# Danio rerio SOUL4 (soul4)

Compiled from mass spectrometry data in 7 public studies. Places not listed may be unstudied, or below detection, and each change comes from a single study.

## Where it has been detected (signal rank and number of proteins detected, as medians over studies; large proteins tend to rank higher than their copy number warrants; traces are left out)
embryo  no. 2700 of 7700 (1 study)
atrium  no. 2800 of 5300 (1 study)
ventricle  no. 2900 of 5000 (1 study)
liver  no. 3000 of 5200 (1 study)
sperm  no. 3200 of 4700 (1 study)
larva  no. 4000 of 6000 (1 study)
larval trunk  no. 4500 of 6800 (1 study)

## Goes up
zebrafish PAC2 embryonic cell line cultured cells; day 28 (late stationary phase) vs day 4 (early exponential phase): 3.1× (n=3)
zebrafish PAC2 embryonic cell line cultured cells; day 18 (early stationary phase) vs day 7 (mid-exponential phase): 2.2× (n=3)